Title: Soluble cytosolic proteins of etiolated Arabidopsis thaliana seedling hypocotyls (1 to 324 of 2924)

Dark-grown Arabidopsis thaliana seedlings were used, and a cytosolic extract was prepared from their hypocotyls. The extract was separated by size-exclusion chromatography to resolve native protein complexes. Here the signal from all fractions is combined to show overall protein content. These are untreated controls from an experiment on ethylene, the gaseous plant hormone that reshapes dark-grown seedling growth.

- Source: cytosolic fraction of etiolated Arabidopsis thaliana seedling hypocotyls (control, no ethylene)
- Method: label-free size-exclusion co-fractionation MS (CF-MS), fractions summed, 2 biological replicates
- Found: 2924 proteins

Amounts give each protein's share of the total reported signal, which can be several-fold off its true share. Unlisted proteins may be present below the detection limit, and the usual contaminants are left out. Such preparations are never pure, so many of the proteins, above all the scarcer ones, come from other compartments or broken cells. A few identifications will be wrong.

rank,gene,protein,share (%),known location
1,MS1,5-methyltetrahydropteroyltriglutamate--homocysteine methyltransferase 1,6.4,cytoplasm and cytosol
2,CAT3,Catalase-3,4.3,peroxisome
3,SAHH1,Adenosylhomocysteinase 1,3,
4,NSP1,Thiohydroximate-O-sulfate sulfur/sulfate-lyase (nitrile-forming) NSP1,2.5,
5,PBP1,PYK10-binding protein 1,2.4,cytoplasm
6,GAPC1,"Glyceraldehyde-3-phosphate dehydrogenase GAPC1, cytosolic",2.3,cytoplasm and nucleus
7,METK4,S-adenosylmethionine synthase 4,1.8,cytoplasm
8,FBA8,"Fructose-bisphosphate aldolase 8, cytosolic",1.4,cytoplasm and cytosol
9,MDH1,"Malate dehydrogenase 1, cytoplasmic",1.3,cytoplasm
10,BGLU23,Beta-glucosidase 23,1.3,endoplasmic reticulum
11,ENO2,Bifunctional enolase 2/transcriptional activator,1.3,cytoplasm and cytosol
12,ICL,Isocitrate lyase,1.1,glyoxysome
13,CTIMC,"Triosephosphate isomerase, cytosolic",1,cytoplasm and mitochondrion
14,ADK1,Adenosine kinase 1,0.99,
15,At4g23670,Bet v I/Major latex protein domain-containing protein,0.94,
16,ACO3,"Aconitate hydratase 3, mitochondrial",0.94,mitochondrion and cytoplasm
17,PGK3,"Phosphoglycerate kinase 3, cytosolic",0.93,cytoplasm
18,APX1,"L-ascorbate peroxidase 1, cytosolic",0.89,cytoplasm
19,FDH1,"Formate dehydrogenase, chloroplastic/mitochondrial",0.83,mitochondrion and plastid
20,HSP70-1,Heat shock 70 kDa protein 1,0.83,cytoplasm and cytosol
21,CICDH,Cytosolic isocitrate dehydrogenase [NADP],0.82,cytoplasm and cytosol
22,ANN1,Annexin D1,0.82,cytoplasm and cytosol
23,UGP2,UTP--glucose-1-phosphate uridylyltransferase 2,0.79,cytoplasm
24,ANN2,Annexin D2,0.72,cytoplasm and cytosol
25,SHM4,Serine hydroxymethyltransferase 4,0.69,cytoplasm
26,PGM1,"2,3-bisphosphoglycerate-independent phosphoglycerate mutase 1",0.65,cytoplasm
27,PDIL1-1,Protein disulfide isomerase-like 1-1,0.58,endoplasmic reticulum and vacuole
28,CYP18-4,Peptidyl-prolyl cis-trans isomerase CYP18-4,0.52,cytoplasm
29,METK3,S-adenosylmethionine synthase 3,0.52,cytoplasm
30,At1g23190,"Probable phosphoglucomutase, cytoplasmic 1",0.51,cytoplasm
31,GRF1,14-3-3-like protein GF14 chi,0.51,nucleus and cytoplasm
32,VHA-A,V-type proton ATPase catalytic subunit A,0.5,vacuole
33,At1g53240,"Malate dehydrogenase 1, mitochondrial",0.49,mitochondrion
34,BFRUCT3,"Acid beta-fructofuranosidase 3, vacuolar",0.49,membrane and vacuole
35,AXS2,UDP-D-apiose/UDP-D-xylose synthase 2,0.48,cytoplasm
36,COR47,Dehydrin COR47,0.47,
37,At1g09310,T31J12.3 protein,0.47,
38,UGD2,UDP-glucose 6-dehydrogenase 2,0.45,
39,TKL-1,"Transketolase-1, chloroplastic",0.44,plastid and chloroplast
40,ERD14,Dehydrin ERD14,0.42,
41,RBCS-2B/RBCS-3B,"Ribulose bisphosphate carboxylase small subunit 2B, chloroplastic",0.42,plastid and chloroplast
42,PPC1,Phosphoenolpyruvate carboxylase 1,0.39,cytoplasm
43,MDAR5,"Monodehydroascorbate reductase, chloroplastic/mitochondrial",0.39,plastid and chloroplast
44,AAE3,Oxalate--CoA ligase,0.38,cytoplasm
45,MS2,5-methyltetrahydropteroyltriglutamate--homocysteine methyltransferase 2,0.36,cytoplasm and cytosol
46,JAL22,Jacalin-related lectin 22,0.35,
47,At5g08690/At5g08670/At5g08680,"ATP synthase subunit beta-2, mitochondrial",0.35,mitochondrion
48,ASP1,"Aspartate aminotransferase, mitochondrial",0.35,mitochondrion
49,SAM1,S-adenosylmethionine synthase 1,0.34,cytoplasm
50,LOS1,Elongation factor 2,0.34,cytoplasm
51,ASP2,"Aspartate aminotransferase, cytoplasmic isozyme 1",0.34,cytoplasm
52,At3g05900,Uncharacterized protein,0.33,
53,CAT2,Catalase-2,0.31,cytoplasm and cytosol
54,VHA-B3,V-type proton ATPase subunit B3,0.31,vacuole
55,ACO1,Aconitate hydratase 1,0.31,cytoplasm and mitochondrion
56,At1g76160,"Pectinesterase, putative",0.3,
57,AT5G37780.1,,0.3,
58,At3g26450,"Major latex protein, putative",0.29,
59,At1g07930,GTP binding Elongation factor Tu family protein,0.28,
60,GRF2,14-3-3-like protein GF14 omega,0.28,nucleus and cytoplasm
61,At3g08030,Uncharacterized protein At3g08030,0.28,
62,OASA1,Cysteine synthase 1,0.28,cytoplasm
63,At2g20420,"Succinate--CoA ligase [ADP-forming] subunit beta, mitochondrial",0.28,mitochondrion
64,CCaP2,Cytosolic calcium-binding protein 2,0.27,cytoplasm and cytosol
65,CRT2,Calreticulin-2,0.27,endoplasmic reticulum
66,PRF1,Profilin-1,0.27,cytoplasm and cytoskeleton
67,ADH2,Alcohol dehydrogenase class-3,0.27,cytoplasm
68,GRF3,14-3-3-like protein GF14 psi,0.26,cytoplasm and nucleus
69,GLT1,"Glutamate synthase 1 [NADH], chloroplastic",0.26,plastid and chloroplast
70,CAD9,Probable cinnamyl alcohol dehydrogenase 9,0.25,
71,PGM2,"Probable 2,3-bisphosphoglycerate-independent phosphoglycerate mutase 2",0.25,cytoplasm
72,LAP1,Leucine aminopeptidase 1,0.24,cytoplasm
73,GRF10,14-3-3-like protein GF14 epsilon,0.24,nucleus and cytoplasm
74,OBAP2A,Oil body-associated protein 2A,0.24,
75,MTHFR1,Methylenetetrahydrofolate reductase (NADH) 1,0.23,
76,GRF6,14-3-3-like protein G-BOX factor 14 lambda,0.22,nucleus and cell membrane
77,PGD3,"6-phosphogluconate dehydrogenase, decarboxylating 3, chloroplastic",0.22,plastid and chloroplast
78,MDAR2,Monodehydroascorbate reductase 2,0.22,cytoplasm
79,SAM2,S-adenosylmethionine synthase 2,0.22,cytoplasm
80,GSTF2,Glutathione S-transferase F2,0.21,cytoplasm and cytosol
81,MPA1,Puromycin-sensitive aminopeptidase,0.21,
82,AT5G13420.1,,0.2,
83,CYP19-1,Peptidyl-prolyl cis-trans isomerase CYP19-1,0.2,cytoplasm
84,MDAR1,"Monodehydroascorbate reductase 1, peroxisomal",0.2,peroxisome
85,GLN1-3,Glutamine synthetase cytosolic isozyme 1-3,0.2,cytoplasm
86,NTR2,Thioredoxin reductase 2,0.2,cytoplasm and mitochondrion
87,OMT1,Flavone 3'-O-methyltransferase 1,0.19,cytoplasm and nucleus
88,GSTF10,Glutathione S-transferase F10,0.19,cytoplasm and cytosol
89,At2g31390,Probable fructokinase-1,0.19,
90,PGD2,"6-phosphogluconate dehydrogenase, decarboxylating 2",0.19,cytoplasm and cytosol
91,PLDALPHA1,Phospholipase D alpha 1,0.19,cytoplasm and cell membrane
92,UXS3,UDP-glucuronic acid decarboxylase 3,0.19,cytoplasm
93,ATPA,"ATP synthase subunit alpha, mitochondrial",0.19,mitochondrion
94,FLA2,Fasciclin-like arabinogalactan protein 2,0.18,cell membrane
95,PRF2,Profilin-2,0.18,cytoplasm and cytoskeleton
96,CCaP1,Cytosolic calcium-binding protein 1,0.18,cytoplasm and cytosol
97,MUR1,"GDP-mannose 4,6 dehydratase 2",0.18,
98,ACO2,"Aconitate hydratase 2, mitochondrial",0.17,mitochondrion
99,BXL4,Beta-D-xylosidase 4,0.17,secreted
100,AIP1-2,Actin-interacting protein 1-2,0.17,
101,NAI2,TSA1-like protein,0.17,endoplasmic reticulum
102,CRT1,Calreticulin-1,0.17,endoplasmic reticulum
103,At1g77330,1-aminocyclopropane-1-carboxylate oxidase 5,0.17,
104,CYP18-3,Peptidyl-prolyl cis-trans isomerase CYP18-3,0.17,cytoplasm
105,NRS/ER,"Bifunctional dTDP-4-dehydrorhamnose 3,5-epimerase/dTDP-4-dehydrorhamnose reductase",0.17,
106,ACX1,Peroxisomal acyl-coenzyme A oxidase 1,0.16,peroxisome
107,OBAP1A,Oil body-associated protein 1A,0.16,lipid droplet
108,SBP1,Selenium-binding protein 1,0.16,
109,TCTP1,Translationally-controlled tumor protein 1,0.16,cytoplasm and cytosol
110,At4g18970,GDSL esterase/lipase At4g18970,0.15,secreted
111,PLAT2,PLAT domain-containing protein 2,0.15,endoplasmic reticulum
112,PGK1,"Phosphoglycerate kinase 1, chloroplastic",0.15,plastid and chloroplast
113,RANBP1A,Ran-binding protein 1 homolog a,0.15,nucleus and nuclear pore complex
114,GLX1,Lactoylglutathione lyase GLX1,0.15,
115,FUM1,"Fumarate hydratase 1, mitochondrial",0.14,mitochondrion
116,CSY4,"Citrate synthase 4, mitochondrial",0.14,mitochondrion
117,RUB2/RUB1/UBQ3/…,Ubiquitin-NEDD8-like protein RUB2,0.14,cytoplasm and nucleus
118,APM1,Aminopeptidase M1,0.14,membrane and microsome membrane
119,ASP5,"Aspartate aminotransferase, chloroplastic",0.14,plastid and chloroplast
120,CAM6/CAM7,Calmodulin-6,0.14,
121,SBT1.7,Subtilisin-like protease SBT1.7,0.14,secreted and cell wall
122,RAN1/RAN3/RAN2,GTP-binding nuclear protein Ran-1,0.14,nucleus
123,GSTF9,Glutathione S-transferase F9,0.14,cytoplasm and cytosol
124,CPN60B1,"Chaperonin 60 subunit beta 1, chloroplastic",0.14,plastid and chloroplast
125,PAP26,Bifunctional purple acid phosphatase 26,0.14,vacuole
126,ALAAT1,"Alanine aminotransferase 1, mitochondrial",0.14,mitochondrion
127,GRF5,14-3-3-like protein GF14 upsilon,0.13,cytoplasm and nucleus
128,SAHH2,Adenosylhomocysteinase 2,0.13,
129,GLDP2,"Glycine dehydrogenase (decarboxylating) 2, mitochondrial",0.13,mitochondrion
130,GRF8,14-3-3-like protein G-BOX factor 14 kappa,0.13,nucleus and cytoplasm
131,PMM,Phosphomannomutase,0.13,cytoplasm
132,DHAR1,"Glutathione S-transferase DHAR1, mitochondrial",0.13,mitochondrion and cytoplasm
133,At5g08300,"Succinate--CoA ligase [ADP-forming] subunit alpha-1, mitochondrial",0.13,mitochondrion
134,CRC,12S seed storage protein CRC,0.13,protein storage vacuole
135,RBCS-1A,"Ribulose bisphosphate carboxylase small subunit 1A, chloroplastic",0.13,plastid and chloroplast
136,PFP-BETA1,Pyrophosphate--fructose 6-phosphate 1-phosphotransferase subunit beta 1,0.13,cytoplasm
137,UGD4,UDP-glucose 6-dehydrogenase 4,0.13,
138,PDIL1-2,Protein disulfide isomerase-like 1-2,0.13,endoplasmic reticulum
139,FPS1,"Farnesyl pyrophosphate synthase 1, mitochondrial",0.13,mitochondrion and cytoplasm
140,ADK2,Adenosine kinase 2,0.13,cytoplasm
141,LPD2,"Dihydrolipoyl dehydrogenase 2, mitochondrial",0.13,mitochondrion
142,BCA4,Beta carbonic anhydrase 4,0.12,cell membrane
143,RFS6,Probable galactinol--sucrose galactosyltransferase 6,0.12,
144,HSP70-6,"Heat shock 70 kDa protein 6, chloroplastic",0.12,plastid and chloroplast
145,CYOP,Probable cytosolic oligopeptidase A,0.12,cytoplasm and cytosol
146,ChlADR1,"NADPH-dependent aldehyde reductase 1, chloroplastic",0.12,plastid and chloroplast
147,CYS1,Cysteine proteinase inhibitor 1,0.12,
148,GRF4,14-3-3-like protein GF14 phi,0.12,nucleus and cytoplasm
149,GDH2,Glutamate dehydrogenase 2,0.12,mitochondrion
150,PER21,Peroxidase 21,0.12,
151,At5g02240,Uncharacterized protein At5g02240,0.12,
152,SDH1-1,"Succinate dehydrogenase [ubiquinone] flavoprotein subunit 1, mitochondrial",0.12,mitochondrion
153,ACBP6,Acyl-CoA-binding domain-containing protein 6,0.12,cytoplasm and cell membrane
154,CSD1,Superoxide dismutase [Cu-Zn] 1,0.12,cytoplasm and cytosol
155,SIR,"Assimilatory sulfite reductase (ferredoxin), chloroplastic",0.12,plastid and chloroplast
156,BIP2,Heat shock 70 kDa protein BIP2,0.12,endoplasmic reticulum and nucleus
157,CPN60A1,"Chaperonin 60 subunit alpha 1, chloroplastic",0.11,plastid and chloroplast
158,NIR1,"Ferredoxin--nitrite reductase, chloroplastic",0.11,plastid and chloroplast
159,GSH1,"Glutamate--cysteine ligase, chloroplastic",0.11,plastid and chloroplast
160,CRA1,12S seed storage protein CRA1,0.11,protein storage vacuole
161,PYD1,"Dihydropyrimidine dehydrogenase (NADP(+)), chloroplastic",0.11,plastid and chloroplast
162,CPN20,"20 kDa chaperonin, chloroplastic",0.11,plastid and chloroplast
163,TIM,"Triosephosphate isomerase, chloroplastic",0.11,plastid and chloroplast
164,PFP-ALPHA1,Pyrophosphate--fructose 6-phosphate 1-phosphotransferase subunit alpha 1,0.11,cytoplasm
165,NDK1,Nucleoside diphosphate kinase 1,0.11,peroxisome and nucleus
166,ALDH10A8,"Aminoaldehyde dehydrogenase ALDH10A8, chloroplastic",0.11,cytoplasm and plastid
167,GLN1-1,Glutamine synthetase cytosolic isozyme 1-1,0.11,cytoplasm
168,POP2,"Gamma-aminobutyrate transaminase POP2, mitochondrial",0.11,mitochondrion
169,GSTU19,Glutathione S-transferase U19,0.11,cytoplasm and cytosol
170,PER34,Peroxidase 34,0.11,secreted and vacuole
171,HMGS,Hydroxymethylglutaryl-CoA synthase,0.11,
172,UBA1,Ubiquitin-activating enzyme E1 1,0.11,
173,NSP4,Thiohydroximate-O-sulfate sulfur/sulfate-lyase (nitrile-forming) NSP4,0.11,
174,PER32,Peroxidase 32,0.1,secreted and vacuole
175,At3g58610,"Ketol-acid reductoisomerase, chloroplastic",0.1,plastid and chloroplast
176,PAL1,Phenylalanine ammonia-lyase 1,0.1,cytoplasm
177,FSD1,"Superoxide dismutase [Fe] 1, chloroplastic",0.1,cell membrane and plastid
178,ASP3,"Aspartate aminotransferase 3, chloroplastic",0.1,plastid and chloroplast
179,HSP70-14,Heat shock 70 kDa protein 14,0.1,cytoplasm and nucleus
180,GLN2,"Glutamine synthetase, chloroplastic/mitochondrial",0.1,plastid and chloroplast
181,UGD3,UDP-glucose 6-dehydrogenase 3,0.099,
182,UGT85A2,UDP-glycosyltransferase 85A2,0.099,
183,GAD2,Glutamate decarboxylase 2,0.098,
184,PDH2,"Pyruvate dehydrogenase E1 component subunit beta-1, mitochondrial",0.097,mitochondrion
185,At3g24170,"Glutathione reductase, cytosolic",0.096,cytoplasm
186,RPP2B,Large ribosomal subunit protein P2y,0.096,
187,HACL,2-hydroxyacyl-CoA lyase,0.096,
188,ACX3,"Acyl-coenzyme A oxidase 3, peroxisomal",0.094,peroxisome
189,HSP70-9,"Heat shock 70 kDa protein 9, mitochondrial",0.094,mitochondrion and cytoplasm
190,At1g18270,Ketose-bisphosphate aldolase class-II family protein,0.094,
191,RGP2,UDP-arabinopyranose mutase 2,0.094,cytoplasm and cytosol
192,GLPK,Glycerol kinase,0.093,cytoplasm and cytosol
193,MTHFR2,Methylenetetrahydrofolate reductase (NADH) 2,0.093,
194,FBA3,"Fructose-bisphosphate aldolase 3, chloroplastic",0.093,plastid and chloroplast
195,VEP1,"3-oxo-Delta(4,5)-steroid 5-beta-reductase",0.092,
196,NIT1,Nitrilase 1,0.092,
197,GAPCP1,"Glyceraldehyde-3-phosphate dehydrogenase GAPCP1, chloroplastic",0.091,plastid and chloroplast
198,NUDT3,Nudix hydrolase 3,0.091,
199,At4g23680,Bet v I/Major latex protein domain-containing protein,0.091,
200,IGMT5,Indole glucosinolate O-methyltransferase 5,0.091,
201,GAD1,Glutamate decarboxylase 1,0.09,
202,UGP1,UTP--glucose-1-phosphate uridylyltransferase 1,0.09,cytoplasm
203,ACLB-2,ATP-citrate synthase beta chain protein 2,0.089,cytoplasm and cytosol
204,CAD5,Cinnamyl alcohol dehydrogenase 5,0.089,
205,NADP-ME2,NADP-dependent malic enzyme 2,0.089,cytoplasm
206,MLS,Malate synthase,0.088,glyoxysome
207,MSD1,"Superoxide dismutase [Mn] 1, mitochondrial",0.087,mitochondrion
208,ACT7,Actin-7,0.086,cytoplasm and cytoskeleton
209,APXS,"L-ascorbate peroxidase S, chloroplastic/mitochondrial",0.086,mitochondrion and plastid
210,ACT2,Actin-2,0.086,cytoplasm and cytoskeleton
211,ACCT2,Acetyl-CoA acetyltransferase 2,0.086,cytoplasm and peroxisome
212,NSP5,Thiohydroximate-O-sulfate sulfur/sulfate-lyase (nitrile-forming) NSP5,0.085,
213,ADF3,Actin-depolymerizing factor 3,0.084,cytoplasm and cytoskeleton
214,atpB,"ATP synthase subunit beta, chloroplastic",0.083,plastid and chloroplast
215,BFRUCT4,"Acid beta-fructofuranosidase 4, vacuolar",0.083,vacuole and endoplasmic reticulum
216,SBT1.4,Subtilisin-like protease SBT1.4,0.083,secreted
217,MOD1,"Enoyl-[acyl-carrier-protein] reductase [NADH], chloroplastic",0.082,plastid and chloroplast
218,BAS1,"2-Cys peroxiredoxin BAS1, chloroplastic",0.081,plastid and chloroplast
219,GAL1,Galactokinase,0.08,
220,AIG2B,Protein AIG2 B,0.079,
221,ML3,MD-2-related lipid-recognition protein 3,0.079,vacuole and endoplasmic reticulum
222,NAD-ME2,"NAD-dependent malic enzyme 2, mitochondrial",0.079,mitochondrion
223,MVD1,"Diphosphomevalonate decarboxylase MVD1, peroxisomal",0.079,peroxisome
224,At3g47520,"Malate dehydrogenase, chloroplastic",0.078,plastid and chloroplast
225,UGE1,Bifunctional UDP-glucose 4-epimerase and UDP-xylose 4-epimerase 1,0.077,cytoplasm
226,At5g28840,"GDP-mannose 3,5-epimerase",0.076,
227,CPN10,"10 kDa chaperonin, mitochondrial",0.076,mitochondrion
228,GDCST,"Aminomethyltransferase, mitochondrial",0.076,mitochondrion
229,AGT2,"Alanine--glyoxylate aminotransferase 2 homolog 1, mitochondrial",0.075,mitochondrion
230,PPDK,"Pyruvate, phosphate dikinase 1, chloroplastic",0.075,plastid and chloroplast
231,PED1,"3-ketoacyl-CoA thiolase 2, peroxisomal",0.075,peroxisome and glyoxysome
232,DAP,"LL-diaminopimelate aminotransferase, chloroplastic",0.074,plastid and chloroplast
233,CPN60,"Chaperonin CPN60, mitochondrial",0.074,mitochondrion
234,AXS1,UDP-D-apiose/UDP-D-xylose synthase 1,0.073,cytoplasm
235,PAF1,Proteasome subunit alpha type-1-A,0.073,cytoplasm and nucleus
236,OASC,"Cysteine synthase, mitochondrial",0.073,mitochondrion
237,At1g78850,EP1-like glycoprotein 3,0.071,secreted and cell wall
238,At5g39570,Uncharacterized protein At5g39570,0.07,
239,IPP2,"Isopentenyl-diphosphate Delta-isomerase II, chloroplastic",0.07,plastid and chloroplast
240,CSY3,"Citrate synthase 3, peroxisomal",0.07,peroxisome
241,MMT1,Methionine S-methyltransferase,0.069,cytoplasm
242,ALATS,Alanine--tRNA ligase,0.068,mitochondrion and cytoplasm
243,ELF5A-2,Eukaryotic translation initiation factor 5A-2,0.068,cytoplasm and nucleus
244,APP1,Aminopeptidase P1,0.068,cytoplasm and cell membrane
245,XYLA,Xylose isomerase,0.068,
246,STR1,"Thiosulfate/3-mercaptopyruvate sulfurtransferase 1, mitochondrial",0.068,mitochondrion
247,FQR1,NAD(P)H dehydrogenase (quinone) FQR1,0.068,cell membrane
248,CYS6,Cysteine proteinase inhibitor 6,0.068,secreted
249,KAS1,"3-oxoacyl-[acyl-carrier-protein] synthase I, chloroplastic",0.067,plastid and chloroplast
250,PER39,Peroxidase 39,0.067,secreted
251,MLP28,MLP-like protein 28,0.067,
252,GSA1,"Glutamate-1-semialdehyde 2,1-aminomutase 1, chloroplastic",0.066,plastid and chloroplast
253,CARB,"Carbamoyl phosphate synthase arginine-specific large chain, chloroplastic",0.066,plastid and chloroplast
254,PGI1,"Glucose-6-phosphate isomerase 1, chloroplastic",0.066,plastid and chloroplast
255,At4g19880,Uncharacterized protein At4g19880,0.064,
256,SFGH,S-formylglutathione hydrolase,0.063,
257,At1g07750,AT1G07750 protein,0.063,
258,PRXIIE,"Peroxiredoxin-2E, chloroplastic",0.063,plastid and chloroplast
259,AED3,Aspartyl protease AED3,0.062,secreted and extracellular space
260,At3g16850,Pectin lyase-like superfamily protein,0.062,
261,CATHB3,Cathepsin B-like protease 3,0.062,vacuole
262,CDC48A,Cell division control protein 48 homolog A,0.062,nucleus and cytoplasm
263,At3g52990,Pyruvate kinase,0.062,
264,ENO1,"Enolase 1, chloroplastic",0.062,plastid and chloroplast
265,At5g40450,Uncharacterized protein At5g40450,0.061,
266,At2g45300,"3-phosphoshikimate 1-carboxyvinyltransferase, chloroplastic",0.06,plastid and chloroplast
267,PAE1,Proteasome subunit alpha type-5-A,0.06,cytoplasm and nucleus
268,LYSA2,"Diaminopimelate decarboxylase 2, chloroplastic",0.06,plastid and chloroplast
269,ATX1,Copper transport protein ATX1,0.059,cytoplasm and cytosol
270,At4g28360,Large ribosomal subunit protein uL22c,0.059,
271,LTP2,Non-specific lipid-transfer protein 2,0.058,
272,AT5G19780.1,,0.058,
273,BCA2,"Beta carbonic anhydrase 2, chloroplastic",0.057,plastid and chloroplast
274,GLO2,Glycolate oxidase 2,0.057,peroxisome
275,RANBP1B,Ran-binding protein 1 homolog b,0.056,nucleus and nuclear pore complex
276,MDAR3,Monodehydroascorbate reductase 3,0.056,cytoplasm
277,STR16,"Thiosulfate sulfurtransferase 16, chloroplastic",0.056,plastid and chloroplast
278,CML13,Probable calcium-binding protein CML13,0.056,
279,HSP90-3,Heat shock protein 90-3,0.056,cytoplasm
280,IIL1,"3-isopropylmalate dehydratase large subunit, chloroplastic",0.055,plastid and chloroplast
281,ERD10,Dehydrin ERD10,0.055,
282,SHM1,"Serine hydroxymethyltransferase 1, mitochondrial",0.054,mitochondrion and cytoplasm
283,ADH1,Alcohol dehydrogenase class-P,0.054,cytoplasm
284,JAL33,Jacalin-related lectin 33,0.053,
285,ALDH2B4,"Aldehyde dehydrogenase family 2 member B4, mitochondrial",0.053,mitochondrion
286,GER2,Putative GDP-L-fucose synthase 2,0.053,
287,HSP70-17,Heat shock 70 kDa protein 17,0.053,endoplasmic reticulum
288,FLA7,Fasciclin-like arabinogalactan protein 7,0.053,cell membrane
289,CYSC1,"Bifunctional L-3-cyanoalanine synthase/cysteine synthase C1, mitochondrial",0.053,mitochondrion
290,PRXIIF,"Peroxiredoxin-2F, mitochondrial",0.053,mitochondrion
291,TUFA,"Elongation factor Tu, mitochondrial",0.052,mitochondrion
292,RFNR1,"Ferredoxin--NADP reductase, root isozyme 1, chloroplastic",0.052,plastid and chloroplast
293,GLU2,"Ferredoxin-dependent glutamate synthase 2, chloroplastic",0.052,plastid and chloroplast
294,At5g01300,PEBP (Phosphatidylethanolamine-binding protein) family protein,0.052,
295,At2g21250,NAD(P)-linked oxidoreductase superfamily protein,0.052,
296,PAG1,Proteasome subunit alpha type-3,0.052,cytoplasm and nucleus
297,GLYR1,Glyoxylate/succinic semialdehyde reductase 1,0.052,cytoplasm and cytosol
298,FBA6,"Fructose-bisphosphate aldolase 6, cytosolic",0.051,cytoplasm and cytosol
299,FLA1,Fasciclin-like arabinogalactan protein 1,0.051,secreted and extracellular space
300,GDPDL3,Glycerophosphodiester phosphodiesterase GDPDL3,0.051,cell membrane
301,MSD2,"Superoxide dismutase [Mn] 2, mitochondrial",0.051,mitochondrion
302,HPR2,Glyoxylate/hydroxypyruvate reductase A HPR2,0.051,cytoplasm
303,HST,Shikimate O-hydroxycinnamoyltransferase,0.051,
304,PBP2,PYK10-binding protein 2,0.051,
305,SUR1,S-alkyl-thiohydroximate lyase SUR1,0.05,
306,At5g01670,At5g01670,0.05,
307,OXP1,5-oxoprolinase 1,0.05,cytoplasm
308,PGIC,"Glucose-6-phosphate isomerase, cytosolic",0.05,cytoplasm
309,PBA1,Proteasome subunit beta type-6,0.049,cytoplasm and nucleus
310,PCNA2,Proliferating cell nuclear antigen 2,0.049,nucleus
311,CCH,Copper transport protein CCH,0.049,
312,TRX3,Thioredoxin H3,0.049,cytoplasm
313,TUBB4,Tubulin beta-4 chain,0.049,cytoplasm and cytoskeleton
314,GGP1,Gamma-glutamyl peptidase 1,0.048,cytoplasm and cytosol
315,SYNC1,"Asparagine--tRNA ligase, cytoplasmic 1",0.048,cytoplasm and cytosol
316,PDIL1-4,Protein disulfide isomerase-like 1-4,0.048,endoplasmic reticulum and Golgi
317,CER2,Protein ECERIFERUM 2,0.048,endoplasmic reticulum and nucleus
318,PPA6,"Soluble inorganic pyrophosphatase 6, chloroplastic",0.048,plastid and chloroplast
319,FBA4,"Fructose-bisphosphate aldolase 4, cytosolic",0.048,cytoplasm and cytosol
320,At5g27470,"Serine--tRNA ligase, cytoplasmic",0.048,cytoplasm and cytosol
321,FUC95A,Alpha-L-fucosidase 2,0.047,secreted and extracellular space
322,XK2,Xylulose kinase 2,0.047,cytoplasm
323,GEP,"Probable glutamyl endopeptidase, chloroplastic",0.047,plastid and chloroplast
324,THFS,Formate--tetrahydrofolate ligase,0.047,

Enzymes of the activated methyl cycle stand out: methionine synthase MS1, adenosylhomocysteinase SAHH1, adenosine kinase ADK1 and several S-adenosylmethionine synthases (METK4, METK3, SAM1). Their product, S-adenosylmethionine, is also the precursor of ethylene. Isocitrate lyase ranks high, consistent with young seedlings still breaking down stored oil, and mitochondrial and vacuolar proteins such as aconitase ACO3 and vacuolar invertase show that the cytosolic fraction is not perfectly pure.